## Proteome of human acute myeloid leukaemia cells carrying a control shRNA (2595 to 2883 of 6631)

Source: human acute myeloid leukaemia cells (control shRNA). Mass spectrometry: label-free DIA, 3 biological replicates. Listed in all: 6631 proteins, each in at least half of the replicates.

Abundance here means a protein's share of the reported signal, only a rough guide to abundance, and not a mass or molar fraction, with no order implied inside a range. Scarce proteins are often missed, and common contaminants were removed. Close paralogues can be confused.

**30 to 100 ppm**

| gene name | name |
| --- | --- |
| ABCF3 | ATP-binding cassette sub-family F member 3 |
| ACAP2 | Arf-GAP with coiled-coil, ANK repeat and PH domain-containing protein 2 |
| ACYP1 | Acylphosphatase-1 |
| ADO | 2-aminoethanethiol dioxygenase |
| ADRM1 | Proteasomal ubiquitin receptor ADRM1 |
| AKAP17A | A-kinase anchor protein 17A |
| AP2S1 | AP-2 complex subunit sigma |
| APOBR | Apolipoprotein B receptor |
| APOO | MICOS complex subunit MIC26 |
| ARFIP2 | Arfaptin-2 |
| ARHGAP15 | Rho GTPase-activating protein 15 |
| ARHGEF6 | Rho guanine nucleotide exchange factor 6 |
| ARL1 | ADP-ribosylation factor-like protein 1 |
| ARPP19 | cAMP-regulated phosphoprotein 19 |
| ARSB | Arylsulfatase B |
| ASAH1 | Acid ceramidase |
| ATP6V1D | V-type proton ATPase subunit D |
| ATXN3 | Ataxin-3 |
| AZI2 | 5-azacytidine-induced protein 2 |
| B3GLCT | Beta-1,3-glucosyltransferase |
| BCKDK | Branched-chain alpha-ketoacid dehydrogenase kinase |
| BICD2 | Protein bicaudal D homolog 2 |
| BID | BH3-interacting domain death agonist |
| C11orf68 | UPF0696 protein C11orf68 |
| CBX1 | Chromobox protein homolog 1 |
| CCDC22 | Coiled-coil domain-containing protein 22 |
| CD36 | Platelet glycoprotein 4 |
| CDC42BPB | Serine/threonine-protein kinase MRCK beta |
| CDK5 | Cyclin-dependent kinase 5 |
| CFAP298 | Cilia- and flagella-associated protein 298 |
| CHP1 | Calcineurin B homologous protein 1 |
| CIAO2A | Cytosolic iron-sulfur assembly component 2A |
| CIT | Citron Rho-interacting kinase |
| CKAP5 | Cytoskeleton-associated protein 5 |
| CLASP1 | CLIP-associating protein 1 |
| CLIP1 | CAP-Gly domain-containing linker protein 1 |
| CLP1 | Polyribonucleotide 5'-hydroxyl-kinase Clp1 |
| CNOT2 | CCR4-NOT transcription complex subunit 2 |
| COPS7A | COP9 signalosome complex subunit 7a |
| CRYZL1 | Quinone oxidoreductase-like protein 1 |
| CTBP2 | C-terminal-binding protein 2 |
| CUTC | Copper homeostasis protein cutC homolog |
| CWC22 | Pre-mRNA-splicing factor CWC22 homolog |
| CXorf38 | Uncharacterized protein CXorf38 |
| DCAF13 | DDB1- and CUL4-associated factor 13 |
| DCAF16 | DDB1- and CUL4-associated factor 16 |
| DCTN1 | Dynactin subunit 1 |
| DDX20 | Probable ATP-dependent RNA helicase DDX20 |
| DEF6 | Differentially expressed in FDCP 6 homolog |
| DFFA | DNA fragmentation factor subunit alpha |
| DIMT1 | Dimethyladenosine transferase |
| DNAJC19 | Mitochondrial import inner membrane translocase subunit TIM14 |
| DOCK2 | Dedicator of cytokinesis protein 2 |
| DYNC1I2 | Cytoplasmic dynein 1 intermediate chain 2 |
| DYNLRB2/DYNLRB1 | Dynein light chain roadblock-type 2 |
| EBP | 3-beta-hydroxysteroid-Delta(8),Delta(7)-isomerase |
| EIF2B2 | Translation initiation factor eIF2B subunit beta |
| ELP1 | Elongator complex protein 1 |
| ELP6 | Elongator complex protein 6 |
| ENOPH1 | Enolase-phosphatase E1 |
| ERLIN1 | Erlin-1 |
| EVL | Ena/VASP-like protein |
| EXOSC7 | Exosome complex component RRP42 |
| FAF1 | FAS-associated factor 1 |
| FBXO4 | F-box only protein 4 |
| FKBP11 | Peptidyl-prolyl cis-trans isomerase FKBP11 |
| FLII | Protein flightless-1 homolog |
| FNTB | Protein farnesyltransferase subunit beta |
| GAA | Lysosomal alpha-glucosidase |
| GALE | UDP-glucose 4-epimerase |
| GATB | Glutamyl-tRNA(Gln) amidotransferase subunit B, mitochondrial |
| GEMIN2 | Gem-associated protein 2 |
| GINS4 | DNA replication complex GINS protein SLD5 |
| GIT2 | ARF GTPase-activating protein GIT2 |
| GLIPR2 | Golgi-associated plant pathogenesis-related protein 1 |
| GPATCH4 | G patch domain-containing protein 4 |
| GSTZ1 | Maleylacetoacetate isomerase |
| GTPBP1 | GTP-binding protein 1 |
| HAAO | 3-hydroxyanthranilate 3,4-dioxygenase |
| HEBP1 | Heme-binding protein 1 |
| HGH1 | Protein HGH1 homolog |
| HIKESHI | Protein Hikeshi |
| HLA-C | HLA class I histocompatibility antigen, C alpha chain |
| HMGCS1 | Hydroxymethylglutaryl-CoA synthase, cytoplasmic |
| HRAS | GTPase HRas |
| INPPL1 | Phosphatidylinositol 3,4,5-trisphosphate 5-phosphatase 2 |
| ITSN1 | Intersectin-1 |
| IVNS1ABP | Influenza virus NS1A-binding protein |
| KLC4 | Kinesin light chain 4 |
| LCLAT1 | Lysocardiolipin acyltransferase 1 |
| LYSMD2 | LysM and putative peptidoglycan-binding domain-containing protein 2 |
| LZTFL1 | Leucine zipper transcription factor-like protein 1 |
| MACROH2A1 | Core histone macro-H2A.1 |
| MAD2L1 | Mitotic spindle assembly checkpoint protein MAD2A |
| MAP1LC3A | Microtubule-associated protein 1 light chain 3 alpha |
| MAVS | Mitochondrial antiviral-signaling protein |
| MIS12 | Protein MIS12 homolog |
| MMGT1 | ER membrane protein complex subunit 5 |
| MMS19 | MMS19 nucleotide excision repair protein homolog |
| MMTAG2 | Multiple myeloma tumor-associated protein 2 |
| MORF4L1 | Mortality factor 4-like protein 1 |
| MOSPD2 | Motile sperm domain-containing protein 2 |
| MPRIP | Myosin phosphatase Rho-interacting protein |
| MRI1 | Methylthioribose-1-phosphate isomerase |
| MRPL27 | Large ribosomal subunit protein bL27m |
| MRPL3 | Large ribosomal subunit protein uL3m |
| MRPL49 | Large ribosomal subunit protein mL49 |
| MRPL51 | Large ribosomal subunit protein mL51 |
| MRPL57 | Large ribosomal subunit protein mL63 |
| MRPS25 | Small ribosomal subunit protein mS25 |
| MSRA | Mitochondrial peptide methionine sulfoxide reductase |
| MYD88 | Myeloid differentiation primary response protein MyD88 |
| MYO6 | Unconventional myosin-VI |
| NAAA | N-acylethanolamine-hydrolyzing acid amidase |
| NAT1 | Arylamine N-acetyltransferase 1 |
| NBAS | NBAS subunit of NRZ tethering complex |
| NDUFA9 | NADH dehydrogenase [ubiquinone] 1 alpha subcomplex subunit 9, mitochondrial |
| NDUFB3 | NADH dehydrogenase [ubiquinone] 1 beta subcomplex subunit 3 |
| NDUFC2 | NADH dehydrogenase [ubiquinone] 1 subunit C2 |
| NDUFS5 | NADH dehydrogenase [ubiquinone] iron-sulfur protein 5 |
| NHLRC2 | NHL repeat-containing protein 2 |
| NMNAT1 | Nicotinamide/nicotinic acid mononucleotide adenylyltransferase 1 |
| NOL11 | Nucleolar protein 11 |
| NOL9 | Polynucleotide 5'-hydroxyl-kinase NOL9 |
| NOTCH2 | Neurogenic locus notch homolog protein 2 |
| NUDT4B/NUDT11/NUDT4 | Diphosphoinositol polyphosphate phosphohydrolase NUDT4B |
| NUP153 | Nuclear pore complex protein Nup153 |
| NUP188 | Nucleoporin NUP188 |
| NUP43 | Nucleoporin Nup43 |
| NXF1 | Nuclear RNA export factor 1 |
| OAS3 | 2'-5'-oligoadenylate synthase 3 |
| OSBPL2 | Oxysterol-binding protein-related protein 2 |
| OSBPL8 | Oxysterol-binding protein-related protein 8 |
| PACS1 | Phosphofurin acidic cluster sorting protein 1 |
| PCYT1A | Choline-phosphate cytidylyltransferase A |
| PDK3 | [Pyruvate dehydrogenase (acetyl-transferring)] kinase isozyme 3, mitochondrial |
| PDLIM1 | PDZ and LIM domain protein 1 |
| PEX14 | Peroxisomal membrane protein PEX14 |
| PGRMC1 | Membrane-associated progesterone receptor component 1 |
| PIK3C3 | Phosphatidylinositol 3-kinase catalytic subunit type 3 |
| PLCB2 | 1-phosphatidylinositol 4,5-bisphosphate phosphodiesterase beta-2 |
| PNISR | Arginine/serine-rich protein PNISR |
| POLD2 | DNA polymerase delta subunit 2 |
| POLDIP3 | Polymerase delta-interacting protein 3 |
| POLR2A | DNA-directed RNA polymerase II subunit RPB1 |
| PPP4R3A | Serine/threonine-protein phosphatase 4 regulatory subunit 3A |
| PPWD1 | Peptidylprolyl isomerase domain and WD repeat-containing protein 1 |
| PRKD2 | Serine/threonine-protein kinase D2 |
| PRP4K | Serine/threonine-protein kinase PRP4 homolog |
| PRPF40B | Pre-mRNA-processing factor 40 homolog B |
| PTCD3 | Small ribosomal subunit protein mS39 |
| PUM1 | Pumilio homolog 1 |
| QPCTL | Glutaminyl-peptide cyclotransferase-like protein |
| RAB24 | Ras-related protein Rab-24 |
| RAB3GAP1 | Rab3 GTPase-activating protein catalytic subunit |
| RAB3GAP2 | Rab3 GTPase-activating protein non-catalytic subunit |
| RASA1 | Ras GTPase-activating protein 1 |
| RASGRP2 | RAS guanyl-releasing protein 2 |
| RBFA | Putative ribosome-binding factor A, mitochondrial |
| RCC1 | Regulator of chromosome condensation |
| RFC2 | Replication factor C subunit 2 |
| RFT1 | Man(5)GlcNAc(2)-PP-dolichol translocation protein RFT1 |
| RGS19 | Regulator of G-protein signaling 19 |
| RHOT2 | Mitochondrial Rho GTPase 2 |
| RILPL2 | RILP-like protein 2 |
| RLIG1 | RNA ligase 1 |
| RNF31 | E3 ubiquitin-protein ligase RNF31 |
| RPP25L | Ribonuclease P protein subunit p25-like protein |
| RRAGB/RRAGA | Ras-related GTP-binding protein B |
| RSRC2 | Arginine/serine-rich coiled-coil protein 2 |
| S100A9 | Protein S100-A9 |
| SDF2L1 | Stromal cell-derived factor 2-like protein 1 |
| SDHC | Succinate dehydrogenase cytochrome b560 subunit, mitochondrial |
| SDSL | Serine dehydratase-like |
| SEC24A | Protein transport protein Sec24A |
| SEMA4C | Semaphorin-4C |
| SERF2 | Small EDRK-rich factor 2 |
| SETD3 | Actin-histidine N-methyltransferase |
| SFSWAP | Splicing factor, suppressor of white-apricot homolog |
| SLC4A1AP | Kanadaptin |
| SMARCA5 | SWI/SNF-related matrix-associated actin-dependent regulator of chromatin subfamily A member 5 |
| SMG9 | Nonsense-mediated mRNA decay factor SMG9 |
| SNAP29 | Synaptosomal-associated protein 29 |
| SRA1 | Steroid receptor RNA activator 1 |
| SRFBP1 | Serum response factor-binding protein 1 |
| SUCLA2 | Succinate--CoA ligase [ADP-forming] subunit beta, mitochondrial |
| SUPV3L1 | ATP-dependent RNA helicase SUPV3L1, mitochondrial |
| SYF2 | Pre-mRNA-splicing factor SYF2 |
| TBC1D15 | TBC1 domain family member 15 |
| TBCD | Tubulin-specific chaperone D |
| TFB2M | Dimethyladenosine transferase 2, mitochondrial |
| TFG | Protein TFG |
| TIMP1 | Metalloproteinase inhibitor 1 |
| TK2 | Thymidine kinase 2, mitochondrial |
| TMEM192 | Transmembrane protein 192 |
| TMEM230 | Transmembrane protein 230 |
| TMEM65 | Transmembrane protein 65 |
| TMEM87A | Transmembrane protein 87A |
| TMX2 | Thioredoxin-related transmembrane protein 2 |
| TRAPPC4 | Trafficking protein particle complex subunit 4 |
| TRIM11 | E3 ubiquitin-protein ligase TRIM11 |
| TXNRD2 | Thioredoxin reductase 2, mitochondrial |
| UBAP2 | Ubiquitin-associated protein 2 |
| UBE2T | Ubiquitin-conjugating enzyme E2 T |
| UNK | RING finger protein unkempt homolog |
| USP47 | Ubiquitin carboxyl-terminal hydrolase 47 |
| VPS25 | Vacuolar protein-sorting-associated protein 25 |
| VPS28 | Vacuolar protein sorting-associated protein 28 homolog |
| VPS36 | Vacuolar protein-sorting-associated protein 36 |
| VPS4A | Vacuolar protein sorting-associated protein 4A |
| WAC | WW domain-containing adapter protein with coiled-coil |
| WDR36 | WD repeat-containing protein 36 |
| WDR46 | WD repeat-containing protein 46 |
| WDR55 | WD repeat-containing protein 55 |
| WDR83 | WD repeat domain-containing protein 83 |
| WDR91 | WD repeat-containing protein 91 |
| XPO4 | Exportin-4 |
| XRCC4 | DNA repair protein XRCC4 |
| ZC3H4 | Zinc finger CCCH domain-containing protein 4 |
| ZC3HAV1L | Zinc finger CCCH-type antiviral protein 1-like |
| ZFP36L2 | mRNA decay activator protein ZFP36L2 |

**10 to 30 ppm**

| gene | name |
| --- | --- |
| ACTR10 | Actin-related protein 10 |
| AFG3L2 | Mitochondrial inner membrane m-AAA protease component AFG3L2 |
| AGO1 | Protein argonaute-1 |
| ALDH1L2 | Mitochondrial 10-formyltetrahydrofolate dehydrogenase |
| AP2A2 | AP-2 complex subunit alpha-2 |
| ASH2L | Set1/Ash2 histone methyltransferase complex subunit ASH2 |
| ATAD1 | Outer mitochondrial transmembrane helix translocase |
| ATAD3A | ATPase family AAA domain-containing protein 3A |
| ATP13A1 | Endoplasmic reticulum transmembrane helix translocase |
| BANF1 | Barrier-to-autointegration factor |
| C11orf98 | Uncharacterized protein C11orf98 |
| C5orf22 | UPF0489 protein C5orf22 |
| CARS2 | Probable cysteine--tRNA ligase, mitochondrial |
| CASC3 | Protein CASC3 |
| CBL | E3 ubiquitin-protein ligase CBL |
| CCDC86 | Coiled-coil domain-containing protein 86 |
| CDIPT | CDP-diacylglycerol--inositol 3-phosphatidyltransferase |
| CDK5RAP3 | CDK5 regulatory subunit-associated protein 3 |
| CHAMP1 | Chromosome alignment-maintaining phosphoprotein 1 |
| COMMD4 | COMM domain-containing protein 4 |
| COQ5 | 2-methoxy-6-polyprenyl-1,4-benzoquinol methylase, mitochondrial |
| CPD | Carboxypeptidase D |
| CSTF2 | Cleavage stimulation factor subunit 2 |
| DDX54 | ATP-dependent RNA helicase DDX54 |
| ETHE1 | Persulfide dioxygenase ETHE1, mitochondrial |
| EXOC3 | Exocyst complex component 3 |
| GAN | Gigaxonin |
| GOSR2 | Golgi SNAP receptor complex member 2 |
| GRAMD4 | GRAM domain-containing protein 4 |
| GSK3A | Glycogen synthase kinase-3 alpha |
| GTF2B | Transcription initiation factor IIB |
| IFIT1 | Antiviral innate immune response effector IFIT1 |
| ITCH | E3 ubiquitin-protein ligase Itchy homolog |
| LDAH | Lipid droplet-associated hydrolase |
| LMO7 | LIM domain only protein 7 |
| LSM2 | U6 snRNA-associated Sm-like protein LSm2 |
| LYST | Lysosomal-trafficking regulator |
| NBR1 | Next to BRCA1 gene 1 protein |
| NDUFB1 | NADH dehydrogenase [ubiquinone] 1 beta subcomplex subunit 1 |
| NSMAF | Protein FAN |
| NUMB | Protein numb homolog |
| OSBPL5 | Oxysterol-binding protein-related protein 5 |
| OSGEPL1 | tRNA N6-adenosine threonylcarbamoyltransferase, mitochondrial |
| OTUD4 | OTU domain-containing protein 4 |
| OTULIN | Ubiquitin thioesterase otulin |
| OTULINL | Inactive ubiquitin thioesterase OTULINL |
| PARP9 | Protein mono-ADP-ribosyltransferase PARP9 |
| POP1 | Ribonucleases P/MRP protein subunit POP1 |
| PPIP5K2 | Inositol hexakisphosphate and diphosphoinositol-pentakisphosphate kinase 2 |
| QSOX2 | Sulfhydryl oxidase 2 |
| RAD23A | UV excision repair protein RAD23 homolog A |
| RDH14 | Retinol dehydrogenase 14 |
| RPRD1A | Regulation of nuclear pre-mRNA domain-containing protein 1A |
| SASH3 | SAM and SH3 domain-containing protein 3 |
| SCAMP1 | Secretory carrier-associated membrane protein 1 |
| SLC20A2 | Sodium-dependent phosphate transporter 2 |
| SLC2A5 | Solute carrier family 2, facilitated glucose transporter member 5 |
| SLC39A6 | Zinc transporter ZIP6 |
| SMARCD2 | SWI/SNF-related matrix-associated actin-dependent regulator of chromatin subfamily D member 2 |
| STAMBP | STAM-binding protein |
| STRN | Striatin |
| TBC1D24 | TBC1 domain family member 24 |
| TFAM | Transcription factor A, mitochondrial |
| TGS1 | Trimethylguanosine synthase |
| THG1L | Probable tRNA(His) guanylyltransferase |
| TRAPPC10 | Trafficking protein particle complex subunit 10 |
| TTC4 | Tetratricopeptide repeat protein 4 |
| UBE2C | Ubiquitin-conjugating enzyme E2 C |